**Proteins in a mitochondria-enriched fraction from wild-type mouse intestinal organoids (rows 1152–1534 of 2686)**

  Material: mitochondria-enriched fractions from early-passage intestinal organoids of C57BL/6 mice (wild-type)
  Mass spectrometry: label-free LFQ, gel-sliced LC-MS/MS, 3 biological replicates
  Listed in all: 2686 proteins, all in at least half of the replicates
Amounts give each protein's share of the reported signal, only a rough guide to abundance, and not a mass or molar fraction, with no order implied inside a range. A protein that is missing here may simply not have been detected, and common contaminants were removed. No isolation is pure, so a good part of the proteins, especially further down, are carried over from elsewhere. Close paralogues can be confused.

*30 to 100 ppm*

| gene | protein name | annotated in |
| --- | --- | --- |
| Abcb10 | ATP-binding cassette sub-family B member 10, mitochondrial | mitochondrion |
| Abcg2 | Broad substrate specificity ATP-binding cassette transporter ABCG2 | cell membrane and apical cell membrane |
| Abi1 | Abl interactor 1 | cytoplasm and nucleus |
| Acad8 | Isobutyryl-CoA dehydrogenase, mitochondrial | mitochondrion |
| Acbd5 | Acyl-CoA-binding domain-containing protein 5 |  |
| Acot8 | Acyl-coenzyme A thioesterase 8 | peroxisome |
| Acox2 | Peroxisomal acyl-coenzyme A oxidase 2 | peroxisome |
| Acp6 | Lysophosphatidic acid phosphatase type 6 | mitochondrion |
| Acsf3 | Malonate--CoA ligase ACSF3, mitochondrial | mitochondrion |
| Acsl4 | Long-chain-fatty-acid--CoA ligase 4 | mitochondrion and peroxisome |
| Acss1 | Acetyl-coenzyme A synthetase 2-like, mitochondrial | mitochondrion |
| Adam10 | Disintegrin and metalloproteinase domain-containing protein 10 | cell membrane and Golgi |
| Adh6a | Alcohol dehydrogenase 6A (class V) |  |
| Adsl | Adenylosuccinate lyase |  |
| Adss2 | Adenylosuccinate synthetase isozyme 2 | cytoplasm and mitochondrion |
| Aimp1 | Aminoacyl tRNA synthase complex-interacting multifunctional protein 1 | nucleus and cytoplasm |
| Aimp2 | Aminoacyl tRNA synthase complex-interacting multifunctional protein 2 | cytoplasm and cytosol |
| Ak4 | Adenylate kinase 4, mitochondrial | mitochondrion |
| Akap1 | A-kinase anchor protein 1, mitochondrial | mitochondrion and endoplasmic reticulum |
| Akp3 | Alkaline phosphatase |  |
| Akr1c13 | Aldo-keto reductase family 1 member C13 |  |
| Alg5 | Dolichyl-phosphate beta-glucosyltransferase | endoplasmic reticulum |
| Ankfy1 | Rabankyrin-5 | cytoplasm and endosome membrane |
| Ap3m1 | AP-3 complex subunit mu-1 | Golgi and cytoplasmic vesicle membrane |
| Aprt | Adenine phosphoribosyltransferase | cytoplasm |
| Arf6 | ADP-ribosylation factor 6 | cytoplasm and cytosol |
| Arfgap3 | ADP-ribosylation factor GTPase-activating protein 3 | cytoplasm and Golgi |
| Arfgef2 | Brefeldin A-inhibited guanine nucleotide-exchange protein 2 | cytoplasm and membrane |
| Arl1 | ADP-ribosylation factor-like protein 1 | Golgi and membrane |
| Armc10 | Armadillo repeat-containing protein 10 | endoplasmic reticulum and mitochondrion |
| Asah1 | Acid ceramidase | lysosome and secreted |
| Asl | Argininosuccinate lyase |  |
| Atl2 | Atlastin-2 | endoplasmic reticulum |
| Atp5if1 | ATPase inhibitor, mitochondrial | mitochondrion |
| Atp6v0a2 | V-type proton ATPase 116 kDa subunit a 2 | cell membrane and endosome membrane |
| Atp6v0d1 | V-type proton ATPase subunit d 1 | membrane and lysosome |
| Atp6v1e1 | V-type proton ATPase subunit E 1 | apical cell membrane and cytoplasmic vesicle |
| Aup1 | Lipid droplet-regulating VLDL assembly factor AUP1 | endoplasmic reticulum and lipid droplet |
| Baiap2l1 | BAR/IMD domain-containing adapter protein 2-like 1 | cytoplasm and cytoskeleton |
| Banf1 | Barrier-to-autointegration factor | nucleus and chromosome |
| BC017158 | cDNA sequence BC017158 |  |
| Bri3bp | BRI3-binding protein | mitochondrion |
| Btf3 | Transcription factor BTF3 | cytoplasm and nucleus |
| Bzw1 | eIF5-mimic protein 2 |  |
| Cab39 | Calcium-binding protein 39 | cytoplasm |
| Cant1 | Soluble calcium-activated nucleotidase 1 | endoplasmic reticulum and Golgi |
| Cask | Peripheral plasma membrane protein CASK | nucleus and cytoplasm |
| Cdc42 | Cell division control protein 42 homolog | cell membrane and midbody |
| Cdhr5 | Cadherin-related family member 5 | apical cell membrane and cell projection |
| Cdk1 | Cyclin-dependent kinase 1 | nucleus and cytoplasm |
| Cdk5rap3 | CDK5 regulatory subunit-associated protein 3 | endoplasmic reticulum and cytoplasm |
| Cenpv | Centromere protein V | chromosome and centromere |
| Cers2 | Ceramide synthase 2 | endoplasmic reticulum |
| Cert1 | Ceramide transfer protein | cytoplasm and Golgi |
| Chd4 | Chromodomain-helicase-DNA-binding protein 4 | nucleus and cytoplasm |
| Chid1 | Chitinase domain-containing protein 1 | secreted and lysosome |
| Chp1 | Calcineurin B homologous protein 1 | nucleus and cytoplasm |
| Chp2 | Calcineurin B homologous protein 2 | cytoplasm and nucleus |
| Cit | Citron Rho-interacting kinase | cytoplasm |
| Clpx | ATP-dependent clpX-like chaperone, mitochondrial | mitochondrion |
| Cndp2 | Cytosolic non-specific dipeptidase | cytoplasm |
| Cnpy2 | Protein canopy homolog 2 | endoplasmic reticulum |
| Cog1 | Conserved oligomeric Golgi complex subunit 1 | Golgi |
| Cog5 | Conserved oligomeric Golgi complex subunit 5 | cytoplasm and cytosol |
| Comt | Catechol O-methyltransferase | cytoplasm and cell membrane |
| Coro2a | Coronin-2A |  |
| Cox7a1 | Cytochrome c oxidase subunit 7A1, mitochondrial | mitochondrion |
| Cpd | Carboxypeptidase D | cell membrane |
| Crat | Carnitine O-acetyltransferase | endoplasmic reticulum and peroxisome |
| Csde1 | Cold shock domain-containing protein E1 | cytoplasm and stress granule |
| Csnk1a1 | Casein kinase I isoform alpha | cytoplasm and cytoskeleton |
| Ctps1 | CTP synthase 1 | cytoplasm and cytosol |
| Cul2 | Cullin-2 | nucleus |
| Cul5 | Cullin-5 | nucleus |
| Cyb5r1 | NADH-cytochrome b5 reductase 1 | membrane |
| Cyp2c40 | Cytochrome P450 2C40 | endoplasmic reticulum and microsome membrane |
| Cyp2d22 | Cytochrome P450 CYP2D22 |  |
| Cyp4f16 | Cytochrome P450 CYP4F16 |  |
| Dap3 | Small ribosomal subunit protein mS29 | mitochondrion |
| Dbnl | Drebrin-like protein | cytoplasm and cytoskeleton |
| Dctn2 | Dynactin subunit 2 | cytoplasm and cytoskeleton |
| Ddrgk1 | DDRGK domain-containing protein 1 | endoplasmic reticulum |
| Ddx19a | ATP-dependent RNA helicase DDX19A | cytoplasm and nucleus |
| Ddx3y | ATP-dependent RNA helicase DDX3Y | cytoplasm and nucleus |
| Decr2 | Peroxisomal 2,4-dienoyl-CoA reductase [(3E)-enoyl-CoA-producing] | peroxisome |
| Dnaja1 | DnaJ homolog subfamily A member 1 | membrane and cytoplasm |
| Dnajb11 | DnaJ homolog subfamily B member 11 | endoplasmic reticulum |
| Dock1 | Dedicator of cytokinesis protein 1 | cytoplasm and membrane |
| Dock5 | Dedicator of cytokinesis protein 5 | cytoplasm and cell membrane |
| Dock7 | Dedicator of cytokinesis protein 7 | cell projection and axon |
| Dpep1 | Dipeptidase 1 | apical cell membrane and cell projection |
| Dpm1 | Dolichol-phosphate mannosyltransferase subunit 1 | endoplasmic reticulum |
| Echdc1 | Ethylmalonyl-CoA decarboxylase | cytoplasm and cytosol |
| Ecsit | Evolutionarily conserved signaling intermediate in Toll pathway, mitochondrial | cytoplasm and nucleus |
| Eea1 | Early endosome antigen 1 | cytoplasm and early endosome membrane |
| Efnb1 | Ephrin-B1 | cell membrane and membrane raft |
| Eif2a | Eukaryotic translation initiation factor 2A |  |
| Eif3h | Eukaryotic translation initiation factor 3 subunit H | cytoplasm |
| Eif3i | Eukaryotic translation initiation factor 3 subunit I | cytoplasm |
| Eif3k | Eukaryotic translation initiation factor 3 subunit K | nucleus and cytoplasm |
| Eif3m | Eukaryotic translation initiation factor 3 subunit M | cytoplasm |
| Eif4b | Eukaryotic translation initiation factor 4B |  |
| Eif4h | Eukaryotic translation initiation factor 4H | cytoplasm and perinuclear region |
| Eif5 | Eukaryotic translation initiation factor 5 | cytoplasm |
| Eif5a/Eif5a2 | Eukaryotic translation initiation factor 5A-1 | cytoplasm and nucleus |
| Elmo3 | Engulfment and cell motility protein 3 | cytoplasm |
| Emc2 | ER membrane protein complex subunit 2 | endoplasmic reticulum |
| Emd | Emerin | nucleus |
| Endog | Endonuclease G, mitochondrial | mitochondrion |
| Entpd5 | Ectonucleoside triphosphate diphosphohydrolase 5 | endoplasmic reticulum and secreted |
| Epn1 | Epsin-1 | cytoplasm and cell membrane |
| Ermp1 | Endoplasmic reticulum metallopeptidase 1 | endoplasmic reticulum |
| Erp29 | Endoplasmic reticulum resident protein 29 | endoplasmic reticulum and melanosome |
| Ewsr1 | RNA-binding protein EWS | nucleus and cytoplasm |
| Exoc4 | Exocyst complex component 4 | midbody and midbody ring |
| Fbl | rRNA 2'-O-methyltransferase fibrillarin | nucleus and nucleolus |
| Fech | Ferrochelatase, mitochondrial | mitochondrion |
| Fermt1 | Fermitin family homolog 1 | cytoplasm and cytoskeleton |
| Fkbp15 | FK506-binding protein 15 | cytoplasm and cell projection |
| Fmo4 | Dimethylaniline monooxygenase [N-oxide-forming] 4 | microsome membrane and endoplasmic reticulum |
| Fndc3a | Fibronectin type-III domain-containing protein 3A | Golgi |
| Fsip2 | Fibrous sheath-interacting protein 2 |  |
| Fxr1 | RNA-binding protein FXR1 | cytoplasm and cytoplasmic ribonucleoprotein granule |
| G3bp2 | Ras GTPase-activating protein-binding protein 2 | cytoplasm and stress granule |
| Gapvd1 | GTPase-activating protein and VPS9 domain-containing protein 1 | membrane and endosome |
| Gatd3 | Glutamine amidotransferase-like class 1 domain-containing protein 3, mitochondrial | mitochondrion |
| Gbf1 | Golgi-specific brefeldin A-resistance guanine nucleotide exchange factor 1 | Golgi and endoplasmic reticulum |
| Gcat | 2-amino-3-ketobutyrate coenzyme A ligase, mitochondrial | mitochondrion and nucleus |
| Gcdh | Glutaryl-CoA dehydrogenase, mitochondrial | mitochondrion |
| Gclm | Glutamate--cysteine ligase regulatory subunit |  |
| Gdpd1 | Lysophospholipase D GDPD1 | cytoplasm and membrane |
| Get3 | ATPase GET3 | cytoplasm and endoplasmic reticulum |
| Gfm2 | Ribosome-releasing factor 2, mitochondrial | mitochondrion |
| Ggt1 | Glutathione hydrolase 1 proenzyme | cell membrane |
| Gipc2 | PDZ domain-containing protein GIPC2 | cytoplasm |
| Glb1 | Beta-galactosidase | lysosome |
| Glod4 | Glyoxalase domain-containing protein 4 | mitochondrion |
| Gmds | GDP-mannose 4,6 dehydratase |  |
| Gnai3 | Guanine nucleotide-binding protein G(i) subunit alpha-3 | cytoplasm and cell membrane |
| Golga5 | Golgin subfamily A member 5 | Golgi |
| Gpat3 | Glycerol-3-phosphate acyltransferase 3 | endoplasmic reticulum |
| Gphn | Molybdopterin molybdenumtransferase |  |
| Gramd2b | GRAM domain-containing protein 2B |  |
| Gsr | Glutathione reductase, mitochondrial | mitochondrion and cytoplasm |
| Gstk1 | Glutathione S-transferase kappa 1 | mitochondrion |
| H2-D1 | H-2 class I histocompatibility antigen, D-B alpha chain | membrane |
| Herc4 | Probable E3 ubiquitin-protein ligase HERC4 | cytoplasm and cytosol |
| Hint2 | Adenosine 5'-monophosphoramidase HINT2 | mitochondrion |
| Hm13 | Signal peptide peptidase | endoplasmic reticulum and membrane |
| Hmgcs1 | Hydroxymethylglutaryl-CoA synthase, cytoplasmic | cytoplasm |
| Hmox2 | Heme oxygenase 2 | microsome membrane and endoplasmic reticulum |
| Hnrnpab | Heterogeneous nuclear ribonucleoprotein A/B | nucleus and cytoplasm |
| Hnrnph1 | Heterogeneous nuclear ribonucleoprotein H | nucleus and nucleoplasm |
| Hook1 | Protein Hook homolog 1 | cytoplasm and cytoskeleton |
| Hprt1 | Hypoxanthine-guanine phosphoribosyltransferase | cytoplasm |
| Hsd17b8 | (3R)-3-hydroxyacyl-CoA dehydrogenase | mitochondrion |
| Hsph1 | Heat shock protein 105 kDa | cytoplasm and nucleus |
| Idi1 | Isopentenyl-diphosphate Delta-isomerase 1 | peroxisome |
| Igf2r | Cation-independent mannose-6-phosphate receptor | Golgi and endosome membrane |
| Itgb6 | Integrin beta-6 | cell membrane and cell junction |
| Khsrp | Far upstream element-binding protein 2 | nucleus and cytoplasm |
| Klc4 | Kinesin light chain 4 | cytoplasm and cytoskeleton |
| Kpna2 | Importin subunit alpha-1 | cytoplasm and nucleus |
| Kras | GTPase KRas | cell membrane and endomembrane system |
| L1cam | Neural cell adhesion molecule L1 | cell membrane and cell projection |
| Lamtor3 | Ragulator complex protein LAMTOR3 | late endosome membrane |
| Larp4 | La-related protein 4 | cytoplasm and stress granule |
| Lgals3bp | Galectin-3-binding protein | secreted and extracellular space |
| Lipe | Hormone-sensitive lipase | cell membrane and membrane |
| Lnpep | Leucyl-cystinyl aminopeptidase | cell membrane and endomembrane system |
| Lrp1 | Prolow-density lipoprotein receptor-related protein 1 | cell membrane and membrane |
| Lrrc40 | Leucine-rich repeat-containing protein 40 |  |
| Lrrc47 | Leucine-rich repeat-containing protein 47 |  |
| Lyz1 | Lysozyme C-1 | secreted |
| Man2b1 | Lysosomal alpha-mannosidase | lysosome |
| Manf | Mesencephalic astrocyte-derived neurotrophic factor | secreted and endoplasmic reticulum |
| Map2k1 | Dual specificity mitogen-activated protein kinase kinase 1 | cytoplasm and cytoskeleton |
| Map4 | Microtubule-associated protein 4 | cytoplasm and cytoskeleton |
| Mep1a | Meprin A subunit alpha | membrane |
| Mettl26 | Methyltransferase-like 26 |  |
| Mgat4a | Alpha-1,3-mannosyl-glycoprotein 4-beta-N-acetylglucosaminyltransferase A | Golgi and secreted |
| Mia2 | Melanoma inhibitory activity protein 2 | endoplasmic reticulum |
| Micos13 | MICOS complex subunit MIC13 | mitochondrion |
| Mocs1 | Molybdenum cofactor biosynthesis protein 1 |  |
| Mon2 | Protein MON2 homolog | early endosome membrane |
| Mpc1 | Mitochondrial pyruvate carrier 1 | mitochondrion |
| Mrpl1 | Large ribosomal subunit protein uL1m | mitochondrion |
| Mrpl15 | Large ribosomal subunit protein uL15m | mitochondrion |
| Mrpl23 | Large ribosomal subunit protein uL23m | mitochondrion |
| Mrpl39 | Large ribosomal subunit protein mL39 | mitochondrion |
| Mrpl40 | Large ribosomal subunit protein mL40 | mitochondrion |
| Mrpl46 | Large ribosomal subunit protein mL46 | mitochondrion |
| mt-Nd2 | NADH-ubiquinone oxidoreductase chain 2 | mitochondrion |
| Mtco1 | Cytochrome c oxidase subunit 1 | mitochondrion |
| Mtnd1 | NADH-ubiquinone oxidoreductase chain 1 | mitochondrion |
| Mylk | Myosin light chain kinase, smooth muscle | cytoplasm and cell projection |
| Myo1b | Unconventional myosin-Ib |  |
| Myo1c | Unconventional myosin-Ic | cytoplasm and nucleus |
| Naca | Nascent polypeptide-associated complex subunit alpha, muscle-specific form | cytoplasm and nucleus |
| Naga | Alpha-N-acetylgalactosaminidase | lysosome |
| Nans | N-acetylneuraminate-9-phosphate synthase | cytoplasm |
| Nap1l4 | Nucleosome assembly protein 1-like 4 | nucleus and cytoplasm |
| Napa | Alpha-soluble NSF attachment protein | cell membrane |
| Ndrg3 | Protein NDRG3 |  |
| Ndufs4 | NADH dehydrogenase [ubiquinone] iron-sulfur protein 4, mitochondrial | mitochondrion |
| Niban2 | Protein Niban 2 | cytoplasm and cytosol |
| Nipsnap3b | Protein NipSnap homolog 3B | cytoplasm and cytosol |
| Nop56 | Nucleolar protein 56 | nucleus and nucleolus |
| Nptn | Neuroplastin | cell membrane and postsynaptic density |
| Numa1 | Nuclear mitotic apparatus protein 1 | nucleus and nucleoplasm |
| Numb | Protein numb homolog | cell membrane and endosome membrane |
| Nup205 | MCG21756, isoform CRA_b |  |
| Nup210 | Nuclear pore membrane glycoprotein 210 | nucleus and nuclear pore complex |
| Olfm4 | Olfactomedin-4 | secreted and extracellular space |
| Oxct1 | Succinyl-CoA:3-ketoacid coenzyme A transferase 1, mitochondrial | mitochondrion |
| Pacsin2 | Protein kinase C and casein kinase substrate in neurons protein 2 | cytoplasm and cytoskeleton |
| Pafah2 | Platelet-activating factor acetylhydrolase 2, cytoplasmic | cytoplasm and membrane |
| Parp9 | Protein mono-ADP-ribosyltransferase PARP9 | cytoplasm and cytosol |
| Pcyt1a | Choline-phosphate cytidylyltransferase A | cytoplasm and cytosol |
| Pdhx | Pyruvate dehydrogenase protein X component, mitochondrial | mitochondrion |
| Pdia5 | Protein disulfide-isomerase A5 | endoplasmic reticulum |
| Pdk2 | [Pyruvate dehydrogenase (acetyl-transferring)] kinase isozyme 2, mitochondrial | mitochondrion |
| Pex16 | Peroxisomal membrane protein PEX16 | peroxisome |
| Pgam5 | Serine/threonine-protein phosphatase PGAM5, mitochondrial | mitochondrion |
| Pik3c2a | Phosphatidylinositol 4-phosphate 3-kinase C2 domain-containing subunit alpha | cell membrane and cytoplasmic vesicle |
| Pipox | Peroxisomal sarcosine oxidase | peroxisome |
| Pitpnb | Phosphatidylinositol transfer protein beta isoform | Golgi and endoplasmic reticulum |
| Plscr1 | Phospholipid scramblase 1 | cell membrane and nucleus |
| Pm20d1 | N-fatty-acyl-amino acid synthase/hydrolase PM20D1 | secreted |
| Pnp | Purine nucleoside phosphorylase | cytoplasm |
| Pnpla6 | Patatin-like phospholipase domain-containing protein 6 | endoplasmic reticulum |
| Poldip2 | Polymerase delta-interacting protein 2 | mitochondrion and nucleus |
| Pon2 | Serum paraoxonase/arylesterase 2 | membrane |
| Ppif | Peptidyl-prolyl cis-trans isomerase F, mitochondrial | mitochondrion |
| Ppip5k2 | Inositol hexakisphosphate and diphosphoinositol-pentakisphosphate kinase 2 | cytoplasm and cytosol |
| Ppp1cc | Serine/threonine-protein phosphatase PP1-gamma catalytic subunit | cytoplasm and nucleus |
| Ppp1r7 | Protein phosphatase 1 regulatory subunit 7 | nucleus |
| Ppp2r5d | Serine/threonine-protein phosphatase 2A 56 kDa regulatory subunit |  |
| Ppp6r3 | Serine/threonine-protein phosphatase 6 regulatory subunit 3 | cytoplasm and nucleus |
| Ppt1 | Palmitoyl-protein thioesterase 1 | lysosome and secreted |
| Prkcd | Protein kinase C delta type | cytoplasm and perinuclear region |
| Prpsap1 | Phosphoribosyl pyrophosphate synthase-associated protein 1 |  |
| Prrc2c | Protein PRRC2C | cytoplasm and stress granule |
| Psma1 | Proteasome subunit alpha type-1 | cytoplasm and nucleus |
| Psma2 | Proteasome subunit alpha type-2 | cytoplasm and nucleus |
| Psma3 | Proteasome subunit alpha type-3 | cytoplasm and nucleus |
| Psma5 | Proteasome subunit alpha type-5 | cytoplasm and nucleus |
| Psma6 | Proteasome subunit alpha type-6 | cytoplasm and nucleus |
| Psmb3 | Proteasome subunit beta type-3 | cytoplasm and nucleus |
| Psmd8 | 26S proteasome non-ATPase regulatory subunit 8 |  |
| Psme1 | Proteasome activator complex subunit 1 |  |
| Psme2 | Proteasome activator complex subunit 2 |  |
| Psme3 | Proteasome activator complex subunit 3 | nucleus and cytoplasm |
| Ptbp3 | Polypyrimidine tract-binding protein 3 |  |
| Ptgfrn | Prostaglandin F2 receptor negative regulator | endoplasmic reticulum and Golgi |
| Ptprf | Receptor-type tyrosine-protein phosphatase F | membrane |
| Purb | Transcriptional regulator protein Pur-beta | nucleus |
| Pxmp4 | Peroxisomal membrane protein 4 | peroxisome |
| Q91Z58 | Uncharacterized protein C6orf132 homolog |  |
| Qdpr | Dihydropteridine reductase |  |
| Rab8a | Ras-related protein Rab-8A | cell membrane and Golgi |
| Rangap1 | Ran GTPase-activating protein 1 | cytoplasm and nucleus |
| Rbm39 | RNA-binding protein 39 | nucleus |
| Rhog | Rho-related GTP-binding protein RhoG | cell membrane |
| Rhot2 | Mitochondrial Rho GTPase 2 | mitochondrion |
| Rhpn2 | Rhophilin-2 | cytoplasm and perinuclear region |
| Ripk3 | Receptor-interacting serine/threonine-protein kinase 3 | cytoplasm and cytosol |
| Rnf213 | E3 ubiquitin-protein ligase RNF213 | cytoplasm and cytosol |
| Rpa1 | Replication protein A 70 kDa DNA-binding subunit | nucleus and pml body |
| Rpl22l1 | Ribosomal protein eL22-like 1 |  |
| Rpl29 | Large ribosomal subunit protein eL29 | cytoplasm |
| Rpl34 | Large ribosomal subunit protein eL34 | cytoplasm and cytosol |
| Rpl36 | Large ribosomal subunit protein eL36 | cytoplasm and cytosol |
| Rps15 | Small ribosomal subunit protein uS19 | cytoplasm |
| Rps29 | Small ribosomal subunit protein uS14 | cytoplasm and cytosol |
| Rtn3 | Reticulon-3 | endoplasmic reticulum and Golgi |
| Rtn4 | Reticulon-4 | endoplasmic reticulum and cell membrane |
| S100a10 | Protein S100-A10 |  |
| Scfd2 | Sec1 family domain-containing protein 2 |  |
| Sdcbp | Syntenin-1 | cell junction and focal adhesion |
| Sec11a | Signal peptidase complex catalytic subunit SEC11A | endoplasmic reticulum |
| Sec14l2 | SEC14-like protein 2 | cytoplasm and nucleus |
| Sel1l | Protein sel-1 homolog 1 | endoplasmic reticulum |
| Selenbp1/Selenbp2 | Methanethiol oxidase | nucleus and cytoplasm |
| Selenoi | Ethanolaminephosphotransferase 1 | endoplasmic reticulum |
| Serpinb6 | Serpin B6 | cytoplasm |
| Skic3 | Superkiller complex protein 3 | cytoplasm and nucleus |
| Skt | Sickle tail protein | cytoplasm and cytoskeleton |
| Slc16a3 | Monocarboxylate transporter 4 | cell membrane and basolateral cell membrane |
| Slc1a5 | Neutral amino acid transporter B(0) | cell membrane and melanosome |
| Slc26a6 | Solute carrier family 26 member 6 | cell membrane and apical cell membrane |
| Slc33a1 | Acetyl-coenzyme A transporter 1 | endoplasmic reticulum |
| Slc44a1 | Choline transporter-like protein 1 | cell membrane and mitochondrion |
| Slc7a1 | High affinity cationic amino acid transporter 1 | cell membrane |
| Slc9a3 | Sodium/hydrogen exchanger 3 | apical cell membrane and cell membrane |
| Slk | STE20-like serine/threonine-protein kinase | cytoplasm |
| Slmap | Sarcolemmal membrane-associated protein | cell membrane and sarcolemma |
| Smc4 | Structural maintenance of chromosomes protein 4 | nucleus and cytoplasm |
| Snap23 | Synaptosomal-associated protein 23 | cell membrane and synapse |
| Snrpa | U1 small nuclear ribonucleoprotein A | nucleus |
| Snx4 | Sorting nexin-4 | early endosome and early endosome membrane |
| Snx6 | Sorting nexin-6 | early endosome membrane and cytoplasmic vesicle |
| Sphk2 | Sphingosine kinase 2 | lysosome and cytoplasm |
| Sqle | Squalene monooxygenase | microsome membrane and endoplasmic reticulum |
| Sri | Sorcin | cytoplasm and sarcoplasmic reticulum membrane |
| Srp54 | Signal recognition particle subunit SRP54 | nucleus and cytoplasm |
| Srsf3 | Serine/arginine-rich splicing factor 3 | nucleus and cytoplasm |
| Ssbp1 | Single-stranded DNA-binding protein, mitochondrial | mitochondrion |
| Ssr3 | Translocon-associated protein subunit gamma | endoplasmic reticulum |
| St14 | Suppressor of tumorigenicity 14 protein homolog | membrane |
| Stard10 | START domain-containing protein 10 | cell projection and cilium |
| Stard4 | StAR-related lipid transfer protein 4 |  |
| Stim1 | Stromal interaction molecule 1 | cell membrane and endoplasmic reticulum |
| Stip1 | Stress-induced-phosphoprotein 1 | cytoplasm and nucleus |
| Stx5 | Syntaxin-5 | endoplasmic reticulum and Golgi |
| Stxbp3 | Syntaxin-binding protein 3 | cytoplasm and cytosol |
| Sult1c2 | Sulfotransferase 1C2 | cytoplasm and lysosome |
| Supt16h | FACT complex subunit SPT16 | nucleus and chromosome |
| Surf1 | Surfeit locus protein 1 | mitochondrion |
| Syngr2 | Synaptogyrin-2 | cytoplasmic vesicle membrane and cytoplasmic vesicle |
| Taco1 | Translational activator of cytochrome c oxidase 1 | mitochondrion |
| Tamm41 | Phosphatidate cytidylyltransferase, mitochondrial | mitochondrion |
| Tardbp | TAR DNA-binding protein 43 | nucleus and cytoplasm |
| Tars1 | Threonine--tRNA ligase 1, cytoplasmic | cytoplasm |
| Tars2 | Threonine--tRNA ligase, mitochondrial | mitochondrion |
| Tbc1d15 | TBC1 domain family member 15 | cytoplasm |
| Tbcd | Tubulin-specific chaperone D | cell junction and tight junction |
| Tbl2 | Transducin beta-like protein 2 |  |
| Tfam | Transcription factor A, mitochondrial | mitochondrion and nucleus |
| Timm13 | Mitochondrial import inner membrane translocase subunit Tim13 | mitochondrion |
| Timm17b | Mitochondrial import inner membrane translocase subunit Tim17-B | mitochondrion |
| Timm23 | Mitochondrial import inner membrane translocase subunit Tim23 | mitochondrion |
| Timm8a1 | Mitochondrial import inner membrane translocase subunit Tim8 A | mitochondrion |
| Tjp3 | Tight junction protein ZO-3 | cell membrane and cell junction |
| Tm6sf2 | Transmembrane 6 superfamily member 2 | endoplasmic reticulum |
| Tmco1 | Calcium load-activated calcium channel | endoplasmic reticulum and Golgi |
| Tmed7 | Transmembrane p24-trafficking protein 7 |  |
| Tmem14c | Transmembrane protein 14C | mitochondrion |
| Tmem236 | Transmembrane protein 236 | membrane |
| Tmem30b | Cell cycle control protein 50B | cell membrane |
| Tmem33 | Transmembrane protein 33 | endoplasmic reticulum and melanosome |
| Tnik | Traf2 and NCK-interacting protein kinase | nucleus and cytoplasm |
| Tnpo3 | Transportin-3 | nucleus and cytoplasm |
| Top2a | DNA topoisomerase 2-alpha | cytoplasm and nucleus |
| Tpd52 | Tumor protein D52 |  |
| Tpm1 | Tropomyosin 1, alpha, isoform CRA_k |  |
| Tpt1 | Translationally-controlled tumor protein | cytoplasm |
| Trabd | TraB domain-containing protein |  |
| Trim25 | E3 ubiquitin/ISG15 ligase TRIM25 | cytoplasm and stress granule |
| Tsfm | Elongation factor Ts, mitochondrial | mitochondrion |
| Tuba4a | Tubulin alpha-4A chain | cytoplasm and cytoskeleton |
| U2surp | U2 snRNP-associated SURP motif-containing protein | nucleus |
| Uba2 | SUMO-activating enzyme subunit 2 | cytoplasm and nucleus |
| Uba6 | Ubiquitin-like modifier-activating enzyme 6 |  |
| Ubap2l | Ubiquitin-associated protein 2-like | nucleus and chromosome |
| Ube2k | Ubiquitin-conjugating enzyme E2 K | cytoplasm |
| Ube2l3 | Ubiquitin-conjugating enzyme E2 L3 | nucleus and cytoplasm |
| Ube2v1 | Ubiquitin-conjugating enzyme E2 variant 1 | nucleus |
| Ube3a | Ubiquitin-protein ligase E3A | cytoplasm and nucleus |
| Ube4b | Ubiquitin conjugation factor E4 B | cytoplasm and nucleus |
| Uchl5 | Ubiquitin carboxyl-terminal hydrolase isozyme L5 | cytoplasm and nucleus |
| Ufsp2 | Ufm1-specific protease 2 | endoplasmic reticulum and cytoplasm |
| Ugt1a6 | UDP-glucuronosyltransferase 1A6 | microsome and endoplasmic reticulum |
| Umps | Uridine 5'-monophosphate synthase |  |
| Usp24 | Ubiquitin carboxyl-terminal hydrolase 24 |  |
| Usp4 | Ubiquitin carboxyl-terminal hydrolase 4 | cytoplasm and nucleus |
| Usp47 | Ubiquitin carboxyl-terminal hydrolase 47 | cytoplasm |
| Usp9x | Ubiquitin carboxyl-terminal hydrolase 9X | cytoplasm and cytosol |
| Vac14 | Protein VAC14 homolog | endosome membrane and microsome membrane |
| Vmp1 | Vacuole membrane protein 1 | endoplasmic reticulum and cell membrane |
| Vps4b | Vacuolar protein sorting-associated protein 4B | late endosome membrane |
| Vps51 | Vacuolar protein sorting-associated protein 51 homolog | Golgi and recycling endosome |
| Vps52 | Vacuolar protein sorting-associated protein 52 homolog | Golgi and endosome membrane |
| Vti1b | Vesicle transport through interaction with t-SNAREs homolog 1B | early endosome membrane and late endosome membrane |
| Wasf2 | Actin-binding protein WASF2 | cytoplasm and cytoskeleton |
| Wdr11 | WD repeat-containing protein 11 | cytoplasm and cytoskeleton |
| Wfs1 | Wolframin | endoplasmic reticulum and cytoplasmic vesicle |
| Xpnpep1 | Xaa-Pro aminopeptidase 1 | cytoplasm and cytosol |
| Xrn2 | 5'-3' exoribonuclease 2 | nucleus and nucleolus |
| Ybx3 | Y-box-binding protein 3 | cytoplasm and nucleus |
| Ykt6 | Synaptobrevin homolog YKT6 | cytoplasm and cytosol |
| Zc3hav1 | Zinc finger CCCH-type antiviral protein 1 | cytoplasm and nucleus |
| Zw10 | Centromere/kinetochore protein zw10 homolog | cytoplasm and endoplasmic reticulum |